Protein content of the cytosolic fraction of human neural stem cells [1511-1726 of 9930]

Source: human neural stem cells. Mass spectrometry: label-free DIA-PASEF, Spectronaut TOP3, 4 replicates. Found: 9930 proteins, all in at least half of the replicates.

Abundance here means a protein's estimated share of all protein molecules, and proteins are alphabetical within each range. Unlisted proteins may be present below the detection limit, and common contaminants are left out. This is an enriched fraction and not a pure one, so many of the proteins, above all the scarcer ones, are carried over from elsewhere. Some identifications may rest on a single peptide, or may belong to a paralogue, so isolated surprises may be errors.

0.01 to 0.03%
Alanine--tRNA ligase, mitochondrial (AARS2) [Q5JTZ9] [usual location: mitochondrion]
Golgi resident protein GCP60 (ACBD3) [Q9H3P7] [usual location: Golgi and mitochondrion]
Arf-GAP domain and FG repeat-containing protein 1 (AGFG1) [P52594] [usual location: nucleus and cytoplasmic vesicle]
Alkyldihydroxyacetonephosphate synthase, peroxisomal (AGPS) [O00116] [usual location: peroxisome]
GTP:AMP phosphotransferase AK3, mitochondrial (AK3) [Q9UIJ7] [usual location: mitochondrion]
AP-1 complex subunit sigma-2 (AP1S2) [P56377] [usual location: Golgi and cytoplasmic vesicle membrane]
Rho GTPase-activating protein 1 (ARHGAP1) [Q07960] [usual location: cytoplasm]
Rho guanine nucleotide exchange factor 2 (ARHGEF2) [Q92974] [usual location: cytoplasm and cytoskeleton]
Armadillo repeat-containing X-linked protein 3 (ARMCX3) [Q9UH62] [usual location: mitochondrion and cytoplasm]
Acid ceramidase (ASAH1) [Q13510] [usual location: lysosome and secreted]
Isoaspartyl peptidase/L-asparaginase (ASRGL1) [Q7L266] [usual location: cytoplasm]
Sodium/potassium-transporting ATPase subunit beta-1 (ATP1B1) [P05026] [usual location: cell membrane and apical cell membrane]
Plasma membrane calcium-transporting ATPase 1 (ATP2B1) [P20020] [usual location: cell membrane and basolateral cell membrane]
Pre-mRNA-splicing factor SPF27 (BCAS2) [O75934] [usual location: nucleus and nucleolus]
2-oxoisovalerate dehydrogenase subunit beta, mitochondrial (BCKDHB) [P21953] [usual location: mitochondrion]
Bcl-2-like protein 13 (BCL2L13) [Q9BXK5] [usual location: mitochondrion and nucleus]
Flavin reductase (NADPH) (BLVRB) [P30043] [usual location: cytoplasm]
Biorientation of chromosomes in cell division protein 1-like 1 (BOD1L1) [Q8NFC6] [usual location: chromosome]
Carbonic anhydrase 2 (CA2) [P00918] [usual location: cytoplasm and cell membrane]
Calpain-1 catalytic subunit (CAPN1) [P07384] [usual location: cytoplasm and cell membrane]
Calpain-2 catalytic subunit (CAPN2) [P17655] [usual location: cytoplasm and cell membrane]
Peripheral plasma membrane protein CASK (CASK) [O14936] [usual location: nucleus and cytoplasm]
Caspase-3 (CASP3) [P42574] [usual location: cytoplasm]
E3 ubiquitin-protein ligase CBL (CBL) [P22681] [usual location: cytoplasm and cell membrane]
Carbonyl reductase [NADPH] 1 (CBR1) [P16152] [usual location: cytoplasm]
Chromobox protein homolog 3 (CBX3) [Q13185] [usual location: nucleus]
Coiled-coil domain-containing protein 6 (CCDC6) [Q16204] [usual location: cytoplasm and cytoskeleton]
Cysteine and histidine-rich domain-containing protein 1 (CHORDC1) [Q9UHD1]
CCR4-NOT transcription complex subunit 10 (CNOT10) [Q9H9A5] [usual location: cytoplasm and nucleus]
CCR4-NOT transcription complex subunit 9 (CNOT9) [Q92600] [usual location: nucleus and cytoplasm]
Protein canopy homolog 2 (CNPY2) [Q9Y2B0] [usual location: endoplasmic reticulum]
Consortin (CNST) [Q6PJW8] [usual location: cell membrane and Golgi]
Collagen alpha-1(II) chain (COL2A1) [P02458] [usual location: secreted and extracellular space]
Carbamoyl-phosphate synthase [ammonia], mitochondrial (CPS1) [P31327] [usual location: mitochondrion and nucleus]
Protein crumbs homolog 2 (CRB2) [Q5IJ48] [usual location: apical cell membrane and cytoplasm]
Tyrosine-protein kinase CSK (CSK) [P41240] [usual location: cytoplasm and cell membrane]
Casein kinase II subunit alpha (CSNK2A1) [P68400] [usual location: nucleus]
Cullin-4B (CUL4B) [Q13620] [usual location: cytoplasm and nucleus]
Homeobox protein cut-like 2 (CUX2) [O14529] [usual location: nucleus]
Spliceosome-associated protein CWC15 homolog (CWC15) [Q9P013] [usual location: nucleus]
Coxsackievirus and adenovirus receptor (CXADR) [P78310] [usual location: cell membrane and basolateral cell membrane]
Cytochrome P450 20A1 (CYP20A1) [Q6UW02] [usual location: membrane]
Aspartate--tRNA ligase, mitochondrial (DARS2) [Q6PI48] [usual location: mitochondrion]
DDB1- and CUL4-associated factor 7 (DCAF7) [P61962] [usual location: cytoplasm and nucleus]
Dynactin subunit 1 (DCTN1) [Q14203] [usual location: cytoplasm and cytoskeleton]
N(G),N(G)-dimethylarginine dimethylaminohydrolase 1 (DDAH1) [O94760]
DDRGK domain-containing protein 1 (DDRGK1) [Q96HY6] [usual location: endoplasmic reticulum]
ATP-dependent RNA helicase DDX50 (DDX50) [Q9BQ39] [usual location: nucleus and nucleolus]
DNA fragmentation factor subunit alpha (DFFA) [O00273] [usual location: cytoplasm]
DnaJ homolog subfamily C member 11 (DNAJC11) [Q9NVH1] [usual location: mitochondrion]
DnaJ homolog subfamily C member 8 (DNAJC8) [O75937] [usual location: nucleus]
Dolichol-phosphate mannosyltransferase subunit 3 (DPM3) [Q9P2X0] [usual location: endoplasmic reticulum]
Protein dpy-30 homolog (DPY30) [Q9C005] [usual location: nucleus and Golgi]
Dr1-associated corepressor (DRAP1) [Q14919] [usual location: nucleus]
Enoyl-CoA delta isomerase 2 (ECI2) [O75521] [usual location: mitochondrion and peroxisome]
Elongation factor-like GTPase 1 (EFL1) [Q7Z2Z2]
Translation initiation factor eIF2B subunit gamma (EIF2B3) [Q9NR50] [usual location: cytoplasm and cytosol]
Translation initiation factor eIF2B subunit delta (EIF2B4) [Q9UI10] [usual location: cytoplasm and cytosol]
Ribosomal RNA small subunit methyltransferase NEP1 (EMG1) [Q92979] [usual location: nucleus and nucleolus]
Echinoderm microtubule-associated protein-like 1 (EML1) [O00423] [usual location: cytoplasm and perinuclear region]
Enolase-phosphatase E1 (ENOPH1) [Q9UHY7] [usual location: cytoplasm and nucleus]
Band 4.1-like protein 5 (EPB41L5) [Q9HCM4] [usual location: cytoplasm and cell junction]
Exosome complex component CSL4 (EXOSC1) [Q9Y3B2] [usual location: nucleus and nucleolus]
Exosome complex component RRP46 (EXOSC5) [Q9NQT4] [usual location: nucleus and nucleolus]
Peptidyl-prolyl cis-trans isomerase FKBP1A (FKBP1A) [P62942] [usual location: cytoplasm and cytosol]
Large ribosomal subunit protein mL64 (GADD45GIP1) [Q8TAE8] [usual location: mitochondrion and nucleus]
Galactose mutarotase (GALM) [Q96C23] [usual location: cytoplasm]
Polypeptide N-acetylgalactosaminyltransferase 1 (GALNT1) [Q10472] [usual location: Golgi and secreted]
Polypeptide N-acetylgalactosaminyltransferase 2 (GALNT2) [Q10471] [usual location: Golgi and secreted]
Elongation factor G, mitochondrial (GFM1) [Q96RP9] [usual location: mitochondrion]
GDP-L-fucose synthase (GFUS) [Q13630]
Golgi-associated plant pathogenesis-related protein 1 (GLIPR2) [Q9H4G4] [usual location: Golgi]
Glomulin (GLMN) [Q92990]
Guanine nucleotide-binding protein G(q) subunit alpha (GNAQ) [P50148] [usual location: cell membrane and Golgi]
Glypican-1 (GPC1) [P35052] [usual location: cell membrane and endosome]
Probable glutathione peroxidase 8 (GPX8) [Q8TED1] [usual location: membrane]
GrpE protein homolog 1, mitochondrial (GRPEL1) [Q9HAV7] [usual location: mitochondrion]
General transcription factor IIF subunit 1 (GTF2F1) [P35269] [usual location: nucleus]
General transcription factor 3C polypeptide 1 (GTF3C1) [Q12789] [usual location: nucleus]
General transcription factor 3C polypeptide 5 (GTF3C5) [Q9Y5Q8] [usual location: nucleus]
Hydroxyacylglutathione hydrolase, mitochondrial (HAGH) [Q16775] [usual location: mitochondrion and cytoplasm]
Heme-binding protein 1 (HEBP1) [Q9NRV9] [usual location: cytoplasm]
Heterogeneous nuclear ribonucleoprotein L-like (HNRNPLL) [Q8WVV9]
Hsp70-binding protein 1 (HSPBP1) [Q9NZL4]
Integrin alpha-5 (ITGA5) [P08648] [usual location: cell membrane and cell junction]
Jupiter microtubule associated homolog 1 (JPT1) [Q9UK76] [usual location: nucleus and cytoplasm]
Lysine-specific histone demethylase 1A (KDM1A) [O60341] [usual location: nucleus and chromosome]
Kinesin-like protein KIF11 (KIF11) [P52732] [usual location: cytoplasm and cytoskeleton]
Importin subunit alpha-7 (KPNA6) [O60684]
Laminin subunit alpha-4 (LAMA4) [Q16363] [usual location: secreted and extracellular space]
Laminin subunit gamma-1 (LAMC1) [P11047] [usual location: secreted and extracellular space]
Endoplasmic reticulum junction formation protein lunapark (LNPK) [Q9C0E8] [usual location: endoplasmic reticulum]
Lon protease homolog, mitochondrial (LONP1) [P36776] [usual location: mitochondrion]
Protein LSM12 (LSM12) [Q3MHD2] [usual location: cytoplasm]
U6 snRNA-associated Sm-like protein LSm5 (LSM5) [Q9Y4Y9] [usual location: nucleus]
Lanosterol synthase (LSS) [P48449] [usual location: endoplasmic reticulum]
Putative RNA-binding protein Luc7-like 1 (LUC7L) [Q9NQ29]
ADP-ribose glycohydrolase MACROD1 (MACROD1) [Q9BQ69] [usual location: nucleus]
Microtubule-associated protein 1S (MAP1S) [Q66K74] [usual location: nucleus and cytoplasm]
Mediator of RNA polymerase II transcription subunit 1 (MED1) [Q15648] [usual location: nucleus]
Protein MIX23 (MIX23) [Q4VC31]
Helicase MOV-10 (MOV10) [Q9HCE1] [usual location: cytoplasm and p-body]
3-mercaptopyruvate sulfurtransferase (MPST) [P25325] [usual location: cytoplasm and mitochondrion]
Large ribosomal subunit protein uL11m (MRPL11) [Q9Y3B7] [usual location: mitochondrion]
Large ribosomal subunit protein uL23m (MRPL23) [Q16540] [usual location: mitochondrion]
Large ribosomal subunit protein mL38 (MRPL38) [Q96DV4] [usual location: mitochondrion]
Small ribosomal subunit protein mS31 (MRPS31) [Q92665] [usual location: mitochondrion]
Small ribosomal subunit protein uS7m (MRPS7) [Q9Y2R9] [usual location: mitochondrion]
mRNA turnover protein 4 homolog (MRTO4) [Q9UKD2] [usual location: nucleus and nucleolus]
Mitochondrial carrier homolog 2 (MTCH2) [Q9Y6C9] [usual location: mitochondrion]
Unconventional myosin-Va (MYO5A) [Q9Y4I1]
RNA cytidine acetyltransferase (NAT10) [Q9H0A0] [usual location: nucleus and nucleolus]
Condensin complex subunit 2 (NCAPH) [Q15003] [usual location: nucleus and cytoplasm]
Nicastrin (NCSTN) [Q92542] [usual location: membrane and cytoplasmic vesicle membrane]
NADH dehydrogenase [ubiquinone] 1 alpha subcomplex subunit 13 (NDUFA13) [Q9P0J0] [usual location: mitochondrion and nucleus]
NADH dehydrogenase [ubiquinone] 1 beta subcomplex subunit 10 (NDUFB10) [O96000] [usual location: mitochondrion]
Neogenin (NEO1) [Q92859] [usual location: cell membrane]
Neurofibromin (NF1) [P21359] [usual location: nucleus and nucleolus]
28S rRNA (cytosine(4447)-C(5))-methyltransferase (NOP2) [P46087] [usual location: nucleus and nucleolus]
RNA cytosine C(5)-methyltransferase NSUN2 (NSUN2) [Q08J23] [usual location: nucleus and nucleolus]
Nuclear pore complex protein Nup155 (NUP155) [O75694] [usual location: nucleus and nuclear pore complex]
Nucleoporin NUP188 (NUP188) [Q5SRE5] [usual location: nucleus and nuclear pore complex]
Nucleolar and spindle-associated protein 1 (NUSAP1) [Q9BXS6] [usual location: cytoplasm and nucleus]
ADP-ribose glycohydrolase OARD1 (OARD1) [Q9Y530] [usual location: nucleus and nucleoplasm]
UDP-N-acetylglucosamine--peptide N-acetylglucosaminyltransferase 110 kDa subunit (OGT) [O15294] [usual location: nucleus and cytoplasm]
Dynamin-like GTPase OPA1, mitochondrial (OPA1) [O60313] [usual location: mitochondrion]
Paralemmin-1 (PALM) [O75781] [usual location: cell membrane and cell projection]
Protein PALS2 (PALS2) [Q9NZW5] [usual location: membrane]
Propionyl-CoA carboxylase alpha chain, mitochondrial (PCCA) [P05165] [usual location: mitochondrion]
Chronophin (PDXP) [Q96GD0] [usual location: cytoplasm and cytosol]
1-phosphatidylinositol 4,5-bisphosphate phosphodiesterase gamma-1 (PLCG1) [P19174] [usual location: cell projection and lamellipodium]
Pleiotropic regulator 1 (PLRG1) [O43660] [usual location: nucleus]
Phosphomannomutase 2 (PMM2) [O15305] [usual location: cytoplasm]
Podocalyxin (PODXL) [O00592] [usual location: apical cell membrane and cell projection]
DNA polymerase delta catalytic subunit (POLD1) [P28340] [usual location: nucleus]
Polymerase delta-interacting protein 3 (POLDIP3) [Q9BY77] [usual location: nucleus and cytoplasm]
DNA-directed RNA polymerase II subunit RPB2 (POLR2B) [P30876] [usual location: nucleus]
NADPH--cytochrome P450 reductase (POR) [P16435] [usual location: endoplasmic reticulum]
Peptidyl-prolyl cis-trans isomerase H (PPIH) [O43447] [usual location: nucleus and cytoplasm]
Peptidyl-prolyl cis-trans isomerase-like 4 (PPIL4) [Q8WUA2] [usual location: nucleus]
Protein phosphatase 1 regulatory subunit 12A (PPP1R12A) [O14974] [usual location: cytoplasm and cytoskeleton]
Serine/threonine-protein phosphatase 2A 56 kDa regulatory subunit delta isoform (PPP2R5D) [Q14738] [usual location: cytoplasm and nucleus]
Serine/threonine-protein phosphatase 2A 56 kDa regulatory subunit epsilon isoform (PPP2R5E) [Q16537] [usual location: cytoplasm]
Serine/threonine-protein phosphatase 4 catalytic subunit (PPP4C) [P60510] [usual location: cytoplasm and nucleus]
Serine/threonine-protein phosphatase 4 regulatory subunit 2 (PPP4R2) [Q9NY27] [usual location: cytoplasm and cytoskeleton]
Palmitoyl-protein thioesterase 1 (PPT1) [P50897] [usual location: lysosome and secreted]
Lysosomal Pro-X carboxypeptidase (PRCP) [P42785] [usual location: lysosome]
Proline-rich protein 36 (PRR36) [Q9H6K5]
26S proteasome non-ATPase regulatory subunit 8 (PSMD8) [P48556]
26S proteasome non-ATPase regulatory subunit 9 (PSMD9) [O00233]
Proteasome inhibitor PI31 subunit (PSMF1) [Q92530] [usual location: cytoplasm and endoplasmic reticulum]
Proteasome assembly chaperone 1 (PSMG1) [O95456] [usual location: cytoplasm and endoplasmic reticulum]
Tyrosine-protein phosphatase non-receptor type 1 (PTPN1) [P18031] [usual location: endoplasmic reticulum]
Pseudouridine-5'-phosphatase (PUDP) [Q08623]
Pseudouridylate synthase 7 homolog (PUS7) [Q96PZ0] [usual location: nucleus]
Glycogen phosphorylase, liver form (PYGL) [P06737] [usual location: cytoplasm and cytosol]
Ras-related protein Rab-5B (RAB5B) [P61020] [usual location: cell membrane and early endosome membrane]
Ras-related protein Rab-6B (RAB6B) [Q9NRW1] [usual location: Golgi and endoplasmic reticulum]
Ras-related protein Rab-8B (RAB8B) [Q92930] [usual location: cell membrane and cytoplasmic vesicle]
DNA repair protein RAD51 homolog 1 (RAD51) [Q06609] [usual location: nucleus and cytoplasm]
RNA-binding protein Raly (RALY) [Q9UKM9] [usual location: nucleus]
RNA-binding protein 10 (RBM10) [P98175] [usual location: nucleus]
GTP-binding protein Rheb (RHEB) [Q15382] [usual location: endomembrane system and lysosome]
Ras and Rab interactor 1 (RIN1) [Q13671] [usual location: cytoplasm and membrane]
E3 ubiquitin-protein ligase BRE1B (RNF40) [O75150] [usual location: nucleus]
Ribonuclease P protein subunit p30 (RPP30) [P78346] [usual location: nucleus and nucleolus]
Small ribosomal subunit protein eS4, Y isoform 2 (RPS4Y2) [Q8TD47]
Sterol carrier protein 2 (SCP2) [P22307] [usual location: peroxisome and cytoplasm]
Vesicle-trafficking protein SEC22b (SEC22B) [O75396] [usual location: endoplasmic reticulum and Golgi]
Selenoprotein H (SELENOH) [Q8IZQ5]
Superkiller complex protein 3 (SKIC3) [Q6PGP7] [usual location: cytoplasm and nucleus]
SWI/SNF-related matrix-associated actin-dependent regulator of chromatin subfamily A member 4 (SMARCA4) [P51532] [usual location: nucleus]
SWI/SNF-related matrix-associated actin-dependent regulator of chromatin subfamily A member 5 (SMARCA5) [O60264] [usual location: nucleus and chromosome]
Structural maintenance of chromosomes protein 1A (SMC1A) [Q14683] [usual location: nucleus and chromosome]
Survival motor neuron protein (SMN1) [Q16637] [usual location: nucleus and gem]
WD40 repeat-containing protein SMU1 (SMU1) [Q2TAY7] [usual location: cytoplasm and nucleus]
Sorting nexin-3 (SNX3) [O60493] [usual location: early endosome and cytoplasmic vesicle]
Sortilin (SORT1) [Q99523] [usual location: Golgi and endosome membrane]
SPARC (SPARC) [P09486] [usual location: secreted and extracellular space]
Kinetochore protein Spc25 (SPC25) [Q9HBM1] [usual location: nucleus and chromosome]
Signal recognition particle subunit SRP54 (SRP54) [P61011] [usual location: nucleus and cytoplasm]
Signal recognition particle subunit SRP72 (SRP72) [O76094] [usual location: cytoplasm and endoplasmic reticulum]
Serine racemase (SRR) [Q9GZT4]
Serine/arginine-rich splicing factor 9 (SRSF9) [Q13242] [usual location: nucleus]
RNA polymerase II subunit A C-terminal domain phosphatase SSU72 (SSU72) [Q9NP77] [usual location: nucleus and cytoplasm]
Serine/threonine-protein kinase 26 (STK26) [Q9P289] [usual location: cytoplasm and Golgi]
Succinate--CoA ligase [GDP-forming] subunit beta, mitochondrial (SUCLG2) [Q96I99] [usual location: mitochondrion]
Synaptojanin-2-binding protein (SYNJ2BP) [P57105] [usual location: mitochondrion]
TBC1 domain family member 15 (TBC1D15) [Q8TC07] [usual location: cytoplasm]
THO complex subunit 2 (THOC2) [Q8NI27] [usual location: nucleus and cytoplasm]
Protein timeless homolog (TIMELESS) [Q9UNS1] [usual location: nucleus and chromosome]
Mitochondrial import inner membrane translocase subunit TIM44 (TIMM44) [O43615] [usual location: mitochondrion]
Talin-2 (TLN2) [Q9Y4G6] [usual location: cytoplasm and cell junction]
Transmembrane emp24 domain-containing protein 7 (TMED7) [Q9Y3B3] [usual location: endoplasmic reticulum and Golgi]
Transmembrane protein 245 (TMEM245) [Q9H330] [usual location: membrane]
Transmembrane protein 33 (TMEM33) [P57088] [usual location: endoplasmic reticulum and melanosome]
Sigma intracellular receptor 2 (TMEM97) [Q5BJF2] [usual location: rough endoplasmic reticulum membrane and nucleus]
DNA topoisomerase 1 (TOP1) [P11387] [usual location: nucleus and nucleolus]
Tumor protein p53-inducible protein 11 (TP53I11) [O14683] [usual location: membrane]
Transformer-2 protein homolog beta (TRA2B) [P62995] [usual location: nucleus]
Pachytene checkpoint protein 2 homolog (TRIP13) [Q15645]
Tetraspanin-33 (TSPAN33) [Q86UF1] [usual location: cell membrane and cell junction]
Twinfilin-1 (TWF1) [Q12792] [usual location: cytoplasm and cytoskeleton]
(E3-independent) E2 ubiquitin-conjugating enzyme (UBE2O) [Q9C0C9] [usual location: cytoplasm and nucleus]
Ubiquitin-conjugating enzyme E2 T (UBE2T) [Q9NPD8] [usual location: nucleus]
Ubiquilin-2 (UBQLN2) [Q9UHD9] [usual location: cytoplasm and nucleus]
UBX domain-containing protein 4 (UBXN4) [Q92575] [usual location: endoplasmic reticulum and nucleus]
Ubiquitin carboxyl-terminal hydrolase isozyme L3 (UCHL3) [P15374] [usual location: cytoplasm]
Protein unc-119 homolog B (UNC119B) [A6NIH7] [usual location: cell projection and cilium]
Cytochrome b-c1 complex subunit Rieske, mitochondrial (UQCRFS1) [P47985] [usual location: mitochondrion]
Uroporphyrinogen decarboxylase (UROD) [P06132] [usual location: cytoplasm and cytosol]
Synaptic vesicle membrane protein VAT-1 homolog-like (VAT1L) [Q9HCJ6]
Vacuolar protein sorting-associated protein 4A (VPS4A) [Q9UN37] [usual location: late endosome membrane and midbody]
WD repeat-containing protein 5 (WDR5) [P61964] [usual location: nucleus]
WD repeat-containing protein 70 (WDR70) [Q9NW82]
Exportin-5 (XPO5) [Q9HAV4] [usual location: nucleus and cytoplasm]